**Histone H2B (Hist1h2bm), Mus musculus**

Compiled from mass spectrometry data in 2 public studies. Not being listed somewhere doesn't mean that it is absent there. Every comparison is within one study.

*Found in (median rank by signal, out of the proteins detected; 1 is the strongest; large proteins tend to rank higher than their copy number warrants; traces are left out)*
Hepa 1-6 cells: #20 of 4500 (1 study)

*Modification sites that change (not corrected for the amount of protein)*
S39 phosphorylation (B2RVD5): quiescent primary lung fibroblasts from mice, grown to confluence in culture | 32 °C vs 37 °C, both in 350 mOsm/l medium | 2.9× lower (n=2)
Y43 phosphorylation (B2RVD5): quiescent primary lung fibroblasts from mice, grown to confluence in culture | 450 mOsm/l medium vs 350 mOsm/l control, both at 37 °C | 2.1× lower (n=2)